## Arabidopsis thaliana Photosystem II 10 kDa polypeptide, chloroplastic (PSBR)

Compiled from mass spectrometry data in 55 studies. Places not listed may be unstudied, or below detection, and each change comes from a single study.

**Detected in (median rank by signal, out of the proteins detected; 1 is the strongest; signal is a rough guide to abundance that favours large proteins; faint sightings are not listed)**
leaf [no. 140 of 2600 (14 studies, middle half 64 to 240)]
rosette [no. 240 of 3800 (3 studies, 160 to 540)]
whole plant [no. 460 of 4600 (5 studies, 14 to 3200)]
seedling [no. 450 of 3200 (16 studies, middle half 250 to 720)]
shoot [no. 610 of 4400 (5 studies, 66 to 2100)]
seedling (Arabidopsis thaliana with Actinacidiphila bryophytorum) [no. 460 of 2400 (1 study)]
seedling (Arabidopsis thaliana with Actinacidiphila cocklensis) [no. 470 of 2400 (1 study)]
mature pollen [no. 790 of 3700 (1 study)]
phyllosphere (Methylobacterium extorquens with Arabidopsis thaliana) [no. 820 of 2200 (1 study)]
leaf epidermis [no. 1100 of 3700 (1 study)]
leaf epidermis (Arabidopsis thaliana with Fusarium graminearum) [no. 1300 of 3600 (1 study)]

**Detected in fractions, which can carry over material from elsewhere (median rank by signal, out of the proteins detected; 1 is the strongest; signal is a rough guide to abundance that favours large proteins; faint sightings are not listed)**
shoot, thylakoids [no. 54 of 2600 (1 study)]
leaf, thylakoid membranes [no. 42 of 1100 (3 studies, 26 to 51)]
leaf, membranes [no. 67 of 1500 (1 study)]
leaf, chloroplasts [no. 71 of 1400 (1 study)]
chloroplasts [no. 160 of 3700 (1 study)]
thylakoid, grana [no. 43 of 240 (1 study)]
leaf, endogenous peptides [no. 64 of 210 (1 study)]
leaf, cell wall [no. 500 of 2300 (1 study)]

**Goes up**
8 h white light vs 0 h (etiolated), in whole seedlings of Arabidopsis thaliana Col-0 grown 3 days in the dark: 2.3-fold (n=3)
12 h white light vs 0 h (etiolated), in whole seedlings of Arabidopsis thaliana Col-0 grown 3 days in the dark: 2.8-fold (n=3)
24 h white light vs 0 h (etiolated), in whole seedlings of Arabidopsis thaliana Col-0 grown 3 days in the dark: 9.4-fold (n=3)
48 h white light vs 0 h (etiolated), in whole seedlings of Arabidopsis thaliana Col-0 grown 3 days in the dark: 14-fold (n=3); this study has 2 more such comparisons

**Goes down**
iron deficiency vs control, in rosette leaves of hydroponically grown Arabidopsis thaliana Col-0 plants: 2.3-fold (n=4)
simultaneous copper and iron deficiency vs control, in rosette leaves of hydroponically grown Arabidopsis thaliana Col-0 plants: 2.6-fold (n=4)
deg158 triple mutant vs wild type, normal light, in leaves of 5-week-old Arabidopsis thaliana Col-0 plants: 1.8-fold (n=4)
gun1-101 clpc1 double mutant (20 days) vs wild type (11 days), in seedlings of Arabidopsis thaliana Col-0: 4.6-fold (n=3)
bpg2-2 mutant vs wild type, in 3-day-old Arabidopsis thaliana seedlings: 3.3-fold (n=3)
bpg2 mutant with heterozygous uS10c deletion vs wild type, in 3-day-old Arabidopsis thaliana seedlings: 15-fold (n=3)
lincomycin vs untreated, in Col-0, in 6-day-old Arabidopsis thaliana Col-0 seedlings: quantified only in Col-0 control (n=3)
lincomycin vs untreated, in gun1-102 mutant, in 6-day-old Arabidopsis thaliana gun1-102 mutant seedlings: quantified only in gun1 control (n=3)
var1-1 mutant vs wild type, under cold stress at 12 °C, in whole Arabidopsis thaliana plants: 140-fold (n=3)
proUBQ10::sfGFP-MfnG (OMY-producing) vs wild type, in shoots of 14-day-old Arabidopsis thaliana seedlings grown on MS Gelzan plates: 3.1-fold (n=3)
carbon starvation vs control with carbon, in Arabidopsis thaliana Col-0 plants: 7.5-fold (n=4)
nitrogen starvation vs control with nitrogen, in Arabidopsis thaliana Col-0 plants: 2.1-fold (n=4)
carbon starvation vs control with carbon, in atg5 knockout, in Arabidopsis thaliana plants: 16-fold (n=4)
nitrogen starvation vs control with nitrogen, in atg5 knockout, in Arabidopsis thaliana plants: 2.2-fold (n=4); this study has 3 more such comparisons

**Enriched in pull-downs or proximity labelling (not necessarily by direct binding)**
ERC1-TurboID pull-down vs TurboID alone, in streptavidin pull-downs of biotinylated proteins from Arabidopsis thaliana seedlings expressing TurboID: 3.2-fold (n=3)